BRL1 (Nucleus export protein BRL1), Saccharomyces cerevisiae

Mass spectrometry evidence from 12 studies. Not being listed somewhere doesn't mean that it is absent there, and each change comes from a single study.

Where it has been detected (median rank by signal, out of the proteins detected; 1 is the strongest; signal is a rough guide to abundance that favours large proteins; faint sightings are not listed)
cultured cells  no. 1900 of 4000 (6 studies, 750 to 3700)

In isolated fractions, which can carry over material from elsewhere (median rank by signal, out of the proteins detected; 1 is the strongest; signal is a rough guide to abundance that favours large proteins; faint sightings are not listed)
cultured cells, ER membranes, Elo3 immunoisolation  no. 300 of 2100 (1 study)
cultured cells, ER membranes, Rtn1 immunoisolation  no. 450 of 1600 (1 study)

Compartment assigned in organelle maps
endoplasmic reticulum (UniProt gives nucleus)  yeast cells

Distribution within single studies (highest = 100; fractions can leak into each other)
fractions of cultured cells: ER membranes, Rtn1 immunoisolation 100, carbonate-washed membranes 21, crude membranes 9, whole 6

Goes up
whole cells of Saccharomyces cerevisiae strain BY4741 | oleate vs glucose as carbon source | quantified only in oleate (n=4)

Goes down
wild-type Saccharomyces cerevisiae cells grown in SCD medium | tunicamycin (4 h) vs untreated | 2.4-fold (n=4)
wild-type Saccharomyces cerevisiae cells grown in SCD medium | rpn4 deletion vs wild type, both untreated | 1.6-fold (n=4)
whole-cell homogenate of Saccharomyces cerevisiae (strain SSY122) cells grown in SCD medium | 8 mM DTT (2 h) vs untreated | quantified only in untreated (n=3)
whole-cell homogenate of Saccharomyces cerevisiae (strain SSY122) cells grown in SCD medium | 2 ug/ml tunicamycin (3 h) vs untreated | quantified only in untreated (n=3)
haploid Saccharomyces cerevisiae cells grown in SCD medium | glucose starvation in SC medium for 20 h vs exponential growth in glucose medium | 2-fold (n=4)
haploid Saccharomyces cerevisiae cells grown in SCD medium | prior heat shock vs no heat shock, 1 h glucose starvation | 1.5-fold (n=4)
haploid Saccharomyces cerevisiae cells grown in SCD medium | prior heat shock vs no heat shock, 1 h glucose starvation with antimycin A | 1.5-fold (n=4)

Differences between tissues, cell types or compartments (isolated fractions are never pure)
Saccharomyces cerevisiae cells expressing Elo3 bait grown in SCD complete medium | Elo3-isolated ER membranes vs whole cell lysate | 12-fold higher (n=3)
Saccharomyces cerevisiae cells expressing Rtn1 bait grown in SCD complete medium | Rtn1-isolated ER membranes vs whole cell lysate | 10-fold higher (n=3)

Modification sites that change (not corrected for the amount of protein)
S40 phosphorylation (P38770): Saccharomyces cerevisiae cells grown in synthetic dextrose complete medium | rim15 deletion vs wild type, both treated with rapamycin for 1 h | 5-fold lower (n=3)
S40 phosphorylation (P38770): Saccharomyces cerevisiae wild-type cells grown in synthetic dextrose complete medium | nitrogen starvation vs exponential growth, wild type | 1.5-fold lower (n=6)
S54 phosphorylation (P38770): Saccharomyces cerevisiae wild-type cells grown in synthetic dextrose complete medium | nitrogen starvation vs exponential growth, wild type | 1.6-fold lower (n=6)
T38 phosphorylation (P38770): Saccharomyces cerevisiae cells grown in synthetic dextrose complete medium | rim15 deletion vs wild type, both treated with rapamycin for 1 h | 5-fold lower (n=3)